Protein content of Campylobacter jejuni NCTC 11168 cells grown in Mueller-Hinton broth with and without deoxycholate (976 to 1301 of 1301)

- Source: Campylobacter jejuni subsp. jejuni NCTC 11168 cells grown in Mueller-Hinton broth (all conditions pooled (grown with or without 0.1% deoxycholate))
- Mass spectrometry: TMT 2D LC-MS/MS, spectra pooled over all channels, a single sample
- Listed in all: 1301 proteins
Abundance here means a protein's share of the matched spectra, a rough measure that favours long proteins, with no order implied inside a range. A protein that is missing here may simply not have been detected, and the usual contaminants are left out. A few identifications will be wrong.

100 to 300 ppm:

| symbol | protein id | description |
| --- | --- | --- |
| atpB | Q0P952 | ATP synthase subunit a |
| bioF | Q0PBK3 | 8-amino-7-oxononanoate synthase |
| bpt | Q9PNQ6 | Aspartate/glutamate leucyltransferase |
| cca | Q0PAA1 | Putative multifunctional Cca protein |
| cfbpC | Q0PBW6 | Putative iron-uptake ABC transport system ATP-binding protein |
| cheB' | Q0P9X5 | Putative MCP protein-glutamate methylesterase |
| Cj0030 | Q0PC95 | PD-(D/E)XK nuclease family protein |
| Cj0119 | Q0PC18 | Putative hydrolase |
| Cj0135 | Q0PC02 | YlxR domain-containing protein |
| Cj0156c | Q0PBY1 | Ribosomal RNA small subunit methyltransferase E |
| Cj0159c | Q0PBX8 | Putative 6-pyruvoyl tetrahydropterin synthase |
| Cj0163c | Q0PBX4 | Uncharacterized protein |
| Cj0182 | Q0PBV7 | Putative transmembrane transport protein |
| Cj0184c | Q0PBV5 | Putative serine/threonine protein phosphatase |
| Cj0185c | Q0PBV4 | Putative phnA domain protein |
| Cj0198c | Q0PBU1 | Helicase-like protein |
| Cj0225 | Q0PBS9 | Putative acetyltransferase |
| Cj0229 | Q0PBS5 | Putative acetyltransferase |
| Cj0236c | Q9PIQ8 | Uncharacterized protein Cj0236c |
| Cj0323 | Q0PBI6 | Uncharacterized protein |
| Cj0327 | Q0PBI2 | Putative endoribonuclease L-PSP family protein |
| Cj0340 | Q0PBG9 | Putative nucleoside hydrolase |
| Cj0375 | Q0PBD5 | Putative lipoprotein |
| Cj0391c | Q0PBB9 | Hydrogenase-4 component G |
| Cj0397c | Q0PBB3 | Tetratricopeptide repeat protein |
| Cj0419 | Q0PB91 | Putative histidine triad (HIT) family protein |
| Cj0480c | Q0PB33 | Putative transcriptional regulator |
| Cj0499 | Q0PB14 | Putative histidine triad (HIT) family protein |
| Cj0500 | Q0PB13 | Putative rhodanese-like domain protein |
| Cj0507 | Q9PI04 | Nucleoside triphosphate pyrophosphatase |
| Cj0519 | Q0PAZ6 | Putative rhodanese-like domain protein |
| Cj0561c | Q0PAV5 | Putative periplasmic protein |
| Cj0635 | Q9PHN2 | Putative pre-16S rRNA nuclease |
| Cj0636 | Q0PAN2 | NOL1/NOP2/sun family protein |
| Cj0649 | Q0PAL9 | Putative OstA family protein |
| Cj0777 | Q0PAB3 | Putative ATP-dependent DNA helicase |
| Cj0796c | Q0PA94 | Putative hydrolase |
| Cj0842 | Q0PA48 | Putative lipoprotein |
| Cj0846 | Q9PP77 | Uncharacterized metallophosphoesterase Cj0846 |
| Cj0901 | Q0P9Z7 | Putative amino acid ABC tansporter permease protein |
| Cj0911 | Q0P9Y8 | Putative periplasmic protein |
| Cj0920c | Q0P9X9 | Putative ABC-type amino-acid transporter permease protein |
| Cj0977 | Q0P9S5 | PaaI family thioesterase |
| Cj1036c | Q0P9L6 | Uncharacterized protein |
| Cj1069 | Q0P9I5 | VirK family antimicrobial peptide resistance protein |
| Cj1155c | Q0P9A1 | Putative cation-transporting ATPase |
| Cj1162c | Q0P994 | Putative heavy-metal-associated domain protein |
| Cj1245c | Q0P911 | Putative membrane protein |
| Cj1276c | Q0P8Y0 | Putative integral membrane protein |
| Cj1303 | Q9PMZ6 | Putative 3-oxoacyl-[acyl-carrier-protein] synthase 3 |
| Cj1343c | Q0P8R6 | Putative periplasmic protein |
| Cj1349c | Q0P8R0 | Putative fibronectin/fibrinogen-binding protein |
| Cj1369 | Q0P8P0 | Putative permease |
| Cj1371 | Q0P8N8 | Putative periplasmic protein (VacJ homolog) |
| Cj1372 | Q0P8N7 | Putative periplasmic protein |
| Cj1381 | Q0P8M8 | Putative lipoprotein |
| Cj1406c | Q0P8K8 | Putative periplasmic protein |
| Cj1421c | Q0P8J3 | Putative sugar transferase |
| Cj1426c | Q0P8I8 | Putative methyltransferase family protein |
| Cj1429c | Q0P8I5 | Methyltransferase FkbM domain-containing protein |
| Cj1461 | Q0P8F4 | Putative DNA methylase |
| Cj1513c | Q0P8A6 | Possible periplasmic protein |
| Cj1514c | Q0P8A5 | Molecular chaperone TorD family protein |
| Cj1522c | Q0P898 | Putative CRISPR-associated protein |
| Cj1563c | Q0P865 | Putative transcriptional regulator |
| Cj1575c | Q0P853 | NADH-ubiquinone oxidoreductase chain E |
| Cj1653c | Q0P7X5 | Putative lipoprotein |
| Cj1664 | Q0P7W5 | Putative periplasmic thiredoxin |
| Cj1665 | Q0P7W4 | Putative lipoprotein thiredoxin |
| cmoB | Q0P9S6 | tRNA U34 carboxymethyltransferase |
| coaE | Q9PMD9 | Dephospho-CoA kinase |
| ctsE | Q0P8E6 | Putative type II protein secretion system E protein |
| dnaQ | Q0PB61 | Exonuclease, dna polymerase III epsilon subunit |
| dprA | Q0PAN4 | DNA processing protein A |
| flgB | Q0PAY8 | Flagellar basal body rod protein FlgB |
| fliN | Q0PBF8 | Flagellar motor switch protein |
| fliY | Q0PC74 | Putative flagellar motor switch protein |
| folP | Q0PAT2 | Dihydropteroate synthase |
| hsdS | Q0P874 | Putative type I restriction enzyme S protein |
| htrB | Q0P9C0 | Putative lipid A biosynthesis lauroyl acyltransferase |
| hydD | Q0P8Z2 | Putative hydrogenase maturation protease |
| ispE | Q9PNJ0 | 4-diphosphocytidyl-2-C-methyl-D-erythritol kinase |
| kpsS | Q0P8K1 | Capsule polysaccharide modification protein |
| kpsT | Q0P8G8 | Capsule polysaccharide export ATP-binding protein |
| leuB | Q9PLW0 | 3-isopropylmalate dehydrogenase |
| lnt | Q9PNJ9 | Apolipoprotein N-acyltransferase |
| lpxK | Q9PPA9 | Tetraacyldisaccharide 4'-kinase |
| metAA | Q9PLV2 | Homoserine O-acetyltransferase |
| mnmC | Q9PN30 | tRNA 5-methylaminomethyl-2-thiouridine biosynthesis bifunctional protein MnmC |
| moaD | Q0P8A2 | Putative molybdopterin converting factor,subunit 1 |
| moaE | Q0P8A1 | Putative molybdopterin converting factor,subunit 2 |
| mobB | Q0PA49 | Putative molybdopterin-guanine dinucleotide biosynthesis protein |
| murB | Q9PM01 | UDP-N-acetylenolpyruvoylglucosamine reductase |
| napL | Q0PAA6 | Putative periplasmic protein |
| nssR | Q0PB47 | Transcriptional regulator |
| pdxA | Q9PN58 | 4-hydroxythreonine-4-phosphate dehydrogenase |
| priA | Q0PAJ5 | Putative primosomal protein N' |
| pseF | Q0P8U6 | Pseudaminic acid cytidylyltransferase |
| pstB | Q9PHQ1 | Phosphate import ATP-binding protein PstB |
| ptmA | Q0P8S6 | Putative oxidoreductase (Flagellin modification) |
| queC | P0C634 | 7-cyano-7-deazaguanine synthase |
| ribF | Q0PAS8 | Putative riboflavin kinase/FMN adenylyltransferase |
| rimP | Q9PIY9 | Ribosome maturation factor RimP |
| rlmH | Q9PJ01 | Ribosomal RNA large subunit methyltransferase H |
| rppH | Q9PHT5 | RNA pyrophosphohydrolase |
| rsmG | Q9PNU3 | Ribosomal RNA small subunit methyltransferase G |
| ruvA | Q9PPC1 | Holliday junction branch migration complex subunit RuvA |
| sdaC | Q0P803 | Amino acid transporter |
| tonB3 | Q0PAD5 | TonB transport protein |
| trmL | Q0P9Z4 | tRNA (cytidine(34)-2'-O)-methyltransferase |
| trpF | Q9PIF3 | N-(5'-phosphoribosyl)anthranilate isomerase |
| ubiA | Q0PBX3 | Putative 4-hydroxybenzoate octaprenyltransferase |
| ubiX | Q9PPF1 | Flavin prenyltransferase UbiX |
| xseA | Q9PIH4 | Exodeoxyribonuclease 7 large subunit |
| zupT | Q9PIN2 | Zinc transporter ZupT |

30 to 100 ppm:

| gene | accession | name |
| --- | --- | --- |
| aat | Q9PNI5 | Leucyl/phenylalanyl-tRNA--protein transferase |
| acpP2 | Q0P8V8 | Putative acyl carrier protein |
| acpP3 | Q0P8V3 | Putative acyl carrier protein |
| bioC | Q0PBK5 | Putative biotin synthesis protein |
| bioD | Q9PIJ1 | ATP-dependent dethiobiotin synthetase BioD |
| birA | Q0PC38 | Putative biotin--[acetyl-CoA-carboxylase] synthetase |
| cdtC | Q0PC58 | Cytolethal distending toxin C |
| ceuD | Q0P8Q5 | Enterochelin uptake ATP-binding protein |
| Cj0011c | Q0PCB4 | Non-specific DNA binding protein. Functional classification-Synthesis and modification of macromolecules-DNA replication,restriction/modification, recombination and repair |
| Cj0022c | Q0PCA3 | Pseudouridine synthase |
| Cj0025c | Q0PCA0 | Putative sodium:dicarboxylate family transmembrane symporter |
| Cj0031 | Q0PC94 | Putative type IIS restriction/modification enzyme |
| Cj0040 | Q0PC86 | Uncharacterized protein |
| Cj0057 | Q0PC76 | Putative periplasmic protein |
| Cj0062c | Q0PC71 | Putative integral membrane protein |
| Cj0090 | Q0PC47 | Putative lipoprotein |
| Cj0128c | Q0PC09 | Putative inositol monophosphatase family protein |
| Cj0145 | Q0PBZ2 | Putative TAT (Twin-Arginine Translocation) pathway signal sequence domain protein |
| Cj0153c | Q0PBY4 | Putative rRNA methylase |
| Cj0158c | Q0PBX9 | Putative haem-binding lipoprotein |
| Cj0170 | Q0PBW8 | Class I SAM-dependent methyltransferase |
| Cj0177 | Q0PBW2 | Putative iron transport protein |
| Cj0199c | Q0PBU0 | Putative periplasmic protein |
| Cj0200c | Q0PBT9 | Putative periplasmic protein |
| Cj0203 | Q0PBT6 | Putative citrate transporter |
| Cj0208 | Q0PBT1 | Putative DNA modification methylase (Adenine-specific methyltransferase) |
| Cj0253 | Q9PIP2 | Uncharacterized protein Cj0253 |
| Cj0266c | Q0PBN9 | Putative integral membrane protein |
| Cj0286c | Q0PBM0 | UDP-2,3-diacylglucosamine diphosphatase |
| Cj0305c | Q0PBK4 | DUF452 family protein |
| Cj0331c | Q0PBH8 | DUF177 domain-containing protein |
| Cj0380c | Q0PBD0 | Uncharacterized protein |
| Cj0395c | Q0PBB5 | Tram-like protein |
| Cj0399 | Q0PBB1 | Colicin V production protein homolog |
| Cj0424 | Q0PB86 | Putative acidic periplasmic protein |
| Cj0429c | Q0PB81 | Impact N-terminal domain-containing protein |
| Cj0455c | Q0PB58 | Putative membrane protein |
| Cj0456c | Q0PB57 | Clan AA aspartic protease |
| Cj0457c | Q0PB56 | Putative lipoprotein |
| Cj0488 | Q0PB25 | L-rhamnose mutarotase |
| Cj0494 | Q0PB19 | Putative exporting protein |
| Cj0495 | Q0PB18 | Putative methyltransferase domain protein |
| Cj0510c | Q0PB05 | Metal-sensing transcriptional repressor |
| Cj0520 | Q0PAZ5 | Putative membrane protein |
| Cj0539 | Q0PAX7 | DUF2018 family protein |
| Cj0540 | Q0PAX6 | Putative exporting protein |
| Cj0550 | Q0PAW6 | Uncharacterized protein |
| Cj0583 | Q0PAT4 | DNA replication regulator |
| Cj0584 | Q0PAT3 | DNA polymerase III subunit delta |
| Cj0591c | Q0PAS6 | Putative lipoprotein |
| Cj0601c | Q0PAR6 | Transporter |
| Cj0644 | Q0PAM4 | Putative TatD-related deoxyribonuclease protein |
| Cj0648 | Q0PAM0 | Putative membrane protein |
| Cj0660c | Q0PAL3 | Putative transmembrane protein |
| Cj0667 | Q0PAK7 | Putative S4 domain protein |
| Cj0682 | Q0PAJ7 | Uncharacterized protein |
| Cj0691 | Q0PAI8 | Putative membrane protein |
| Cj0711 | Q0PAG8 | KH domain-containing protein |
| Cj0722c | Q0PAF7 | Putative DNA methylase |
| Cj0728 | Q0PAF1 | Putative periplasmic protein |
| Cj0787 | Q0PAA3 | Uncharacterized protein |
| Cj0792 | Q0PA98 | DUF234 domain-containing protein |
| Cj0809c | Q0PA81 | Putative hydrolase |
| Cj0826 | Q0PA64 | Putative integral membrane protein |
| Cj0829c | Q0PA61 | Putative CoA binding domain containing protein |
| Cj0837c | Q0PA53 | Ferrochelatase |
| Cj0839c | Q0PA51 | Uncharacterized protein |
| Cj0848c | Q0PA42 | FlhB-like flagellar biosynthesis protein |
| Cj0852c | Q0PA38 | Putative integral membrane protein |
| Cj0854c | Q0PA36 | Putative periplasmic protein |
| Cj0859c | Q0PA31 | Flagella secreted protein |
| Cj0883c | Q0PA14 | Putative transcriptional regulator |
| Cj0889c | Q0PA09 | Putative sensory trasnduction histidine kinase |
| Cj0890c | Q0PA08 | Putative sensory transduction transcriptional regulator |
| Cj0892c | Q0PA06 | Putative periplasmic protein |
| Cj0908 | Q0P9Z1 | Putative periplasmic protein |
| Cj0939c | Q0P9W0 | Uncharacterized protein |
| Cj0954c | Q0P9U5 | Putative DnaJ-like protein |
| Cj0962 | Q0P9T7 | Putative acetyltransferase |
| Cj0978c | Q0P9S4 | Putative lipoprotein |
| Cj0979c | Q0P9S3 | Putative secreted nuclease |
| Cj1011 | Q0P9P1 | Putative CorA-like Mg2+ transporter protein |
| Cj1034c | Q0P9L8 | Putative DnaJ-like protein |
| Cj1042c | Q0P9L0 | Putative transcriptional regulatory protein |
| Cj1043c | Q0P9K9 | Putative thiamine-phosphate pyrophosphorylase |
| Cj1063 | Q0P9I9 | Putative acetyltransferase |
| Cj1068 | Q9PNM6 | Putative zinc metalloprotease Cj1068 |
| Cj1083c | Q0P9H1 | Putative nuclease |
| Cj1100 | Q0P9F4 | Hypothteical protein Cj1100 |
| Cj1113 | Q0P9E1 | Ferritin-like domain-containing protein |
| Cj1137c | Q0P9B7 | Putative glycosyltransferase |
| Cj1138 | Q0P9B6 | Putative glycosyltransferase |
| Cj1163c | Q0P993 | Putative cation transport protein |
| Cj1166c | Q0P990 | Putative integral membrane protein |
| Cj1178c | Q0P978 | Highly acidic protein |
| Cj1208 | Q0P948 | Putative 5-formyltetrahydrofolate cyclo-ligase family protein |
| Cj1217c | Q9PN78 | Purine nucleoside phosphorylase Cj1217c |
| Cj1236 | Q0P920 | SAM-dependent methyltransferase |
| Cj1242 | Q0P914 | Invasion antigen CiaC |
| Cj1247c | Q0P909 | DUF721 domain-containing protein |
| Cj1251 | Q0P905 | RDD domain-containing protein |
| Cj1254 | Q0P902 | Uracil-DNA glycosylase-like domain-containing protein |
| Cj1255 | Q0P901 | Putative isomerase |
| Cj1280c | Q0P8X6 | Pseudouridine synthase |
| Cj1301 | Q0P8V6 | VOC domain-containing protein |
| Cj1305c | Q0P8V2 | DUF2920 family protein |
| Cj1308 | Q0P8U9 | Putative acyl carrier protein |
| Cj1310c | Q0P8U7 | DUF2920 family protein |
| Cj1340c | Q0P8R9 | 6-hydroxymethylpterin diphosphokinase MptE-like domain-containing protein |
| Cj1348c | Q0P8R1 | Putative coiled-coil protein |
| Cj1375 | Q0P8N4 | Putative multidrug efflux transporter |
| Cj1384c | Q0P8M5 | DUF2325 domain-containing protein |
| Cj1387c | Q0P8M2 | Helix-turn-helix containing protein |
| Cj1394 | Q0P8L8 | Putative fumarate lyase |
| Cj1405 | Q0P8K9 | Ribosomal silencing factor RsfS |
| Cj1410c | Q0P8K4 | Putative membrane protein |
| Cj1412c | Q0P8K2 | Putative integral membrane protein |
| Cj1417c | Q0P8J7 | Gamma-glutamyl-CDP-amidate hydrolase |
| Cj1450 | Q0P8G5 | Putative ATP/GTP-binding protein |
| Cj1467 | Q0P8E8 | TIGR02757 family protein |
| Cj1484c | Q0P8D3 | Putative membrane protein |
| Cj1500 | Q0P8B8 | Putative integral membrane protein |
| Cj1501 | Q0P8B7 | Putative sulfur carrier protein YedF |
| Cj1533c | Q0P892 | Putative helix-turn-helix containing protein |
| Cj1547 | Q0P878 | Blc protein homolog |
| Cj1556 | Q0P870 | Putative transcriptional regulator |
| Cj1587c | Q0P841 | Putative ABC transporter |
| Cj1618c | Q0P810 | Putative radical SAM domain protein |
| Cj1627c | Q0P801 | DUF4261 domain-containing protein |
| Cj1637c | Q0P7Z1 | Putative periplasmic protein |
| Cj1642 | Q9PM34 | Nucleoid-associated protein Cj1642 |
| Cj1649 | Q0P7X9 | Putative lipoprotein |
| Cj1660 | Q0P7W9 | Putative integral membrane protein |
| Cj1666c | Q0P7W3 | Putative periplasmic protein |
| Cj1671c | Q0P7V8 | Septum formation initiator |
| Cj1687 | Q0P7U4 | Putative efflux protein |
| Cj1712 | Q0P7R9 | Nucleoside phosphorylase domain-containing protein |
| Cj1721c | Q0P7R0 | Putative outer membrane protein |
| clpS | Q9PNI7 | ATP-dependent Clp protease adapter protein ClpS |
| coaX | Q0PBB6 | Type III pantothenate kinase |
| ctb | Q0PB48 | Group 3 truncated hemoglobin ctb |
| ctsD | Q0P8E3 | Putative type II protein secretion system D protein |
| ctsP | Q0P8E4 | Putative ATP/GTP-binding protein |
| cydB | Q0PC53 | Cytochrome bd oxidase subunit II |
| cynT | Q0PBR7 | Carbonic anhydrase |
| dccR | Q0P933 | Two-component regulator |
| dccS | Q0P934 | Two-component sensor (Histidine kinase) |
| dcuA | Q0PC49 | Anaerobic C4-dicarboxylate transporter |
| def | Q9PIT8 | Peptide deformylase |
| exbB1 | Q0PBW0 | Biopolymer transport protein |
| exbD2 | Q0P7Z9 | Putative exbD/tolR family transport protein |
| feoB | Q9PMQ9 | Fe(2+) transporter FeoB |
| flgC | Q0PAY9 | Flagellar basal-body rod protein |
| flgE | Q0PC83 | Flagellar hook protein |
| flgM | Q0P8F1 | Putative uncharacterized protein flgM |
| flhB | Q0PBH4 | Flagellar biosynthetic protein |
| fliK | Q0PC85 | Putative flagellar hook-length control protein |
| fliS | Q0PAW7 | Flagellar protein |
| fliW | Q0P9H9 | Flagellar assembly factor FliW |
| folB | Q0PBF3 | Putative dihydroneopterin aldolase |
| folC | Q0P9G6 | Folylpolyglutamate synthase/dihydrofolate synthase |
| gmhB | Q6TG07 | D-glycero-alpha-D-manno-heptose-1,7-bisphosphate 7-phosphatase |
| hemD | Q0P9H4 | Putative uroporphyrinogen-III synthase |
| hemH | Q9PI08 | Ferrochelatase |
| iamA | Q0P7Y1 | Putative ABC transport system ATP-binding protein |
| iamB | Q0P7Y2 | Putative ABC transport system permease |
| kdtA | Q0PAH2 | 3-deoxy-D-manno-octulosonic-acid transferase |
| kefB | Q0P925 | Putative glutathione-regulated potassium-efflux system protein |
| leuD | Q9PLW2 | 3-isopropylmalate dehydratase small subunit |
| lpxB | Q9PIK8 | Lipid-A-disaccharide synthase |
| miaA | Q9PIW2 | tRNA dimethylallyltransferase |
| mobA | Q9PMU9 | Molybdenum cofactor guanylyltransferase |
| mraY | Q9PI72 | Phospho-N-acetylmuramoyl-pentapeptide-transferase |
| mrsA | Q9PHN0 | Peptide methionine sulfoxide reductase MsrA |
| mutY | Q0P808 | A/G-specific adenine glycosylase |
| nadD | Q9PMQ3 | Probable nicotinate-nucleotide adenylyltransferase |
| nadK | Q9PHM6 | NAD kinase |
| napD | Q0PAA5 | NapD protein homolog |
| napH | Q0PAA8 | Putative ferredoxin |
| nrfH | Q0P8Q1 | Putative periplasmic cytochrome C |
| nuoA | Q0P849 | NADH-quinone oxidoreductase subunit |
| nuoL | Q9PMA7 | NADH-quinone oxidoreductase subunit L |
| nuoM | Q0P861 | NADH dehydrogenase I chain M |
| nusB | Q9PIC0 | Transcription antitermination protein NusB |
| ogt | Q0PA54 | Methylated-DNA--protein-cysteine methyltransferase |
| panD | Q9PIK3 | Aspartate 1-decarboxylase |
| pglD | Q0P9D1 | UDP-N-acetylbacillosamine N-acetyltransferase |
| pif1 | Q0P9V4 | ATP-dependent DNA helicase Pif1 |
| plsY | Q9PIE4 | Glycerol-3-phosphate acyltransferase |
| prmA | Q9PNH7 | Ribosomal protein L11 methyltransferase |
| proB | Q9PJ29 | Glutamate 5-kinase |
| pseH | Q0P8U4 | Acetyltransferase PseH |
| queA | Q9PHT9 | S-adenosylmethionine:tRNA ribosyltransferase-isomerase |
| queE | Q0PBX7 | 7-carboxy-7-deazaguanine synthase |
| rep | Q0PB62 | Ribulose-phosphate 3-epimerase |
| ribD | Q0P806 | Riboflavin-specific deaminase/reductase |
| rimM | Q9PPJ5 | Ribosome maturation factor RimM |
| rnhA | Q9PM39 | Ribonuclease HI |
| rnhB | Q9PJA1 | Ribonuclease HII |
| rsmI | Q0PBY3 | Ribosomal RNA small subunit methyltransferase I |
| secG | Q0PBR9 | Putative uncharacterized protein secG |
| selD | Q9PMF9 | Selenide, water dikinase |
| smpB | Q9PNI9 | SsrA-binding protein |
| thiE | Q9PNL3 | Thiamine-phosphate synthase |
| thiL | Q0P8F7 | Putative thiamin-monophosphate kinase |
| tilS | Q9PMK7 | tRNA(Ile)-lysidine synthase |
| truB | Q9PNJ2 | tRNA pseudouridine synthase B |
| tyrA | Q0PC07 | Putative prephenate dehydrogenase |
| uxaA' | Q0PB30 | Putative altronate hydrolase C-terminus |
| waaV | Q0P9A9 | Putative glucosyltransferase |
| xerH | Q0PA27 | Tyrosine recombinase XerH |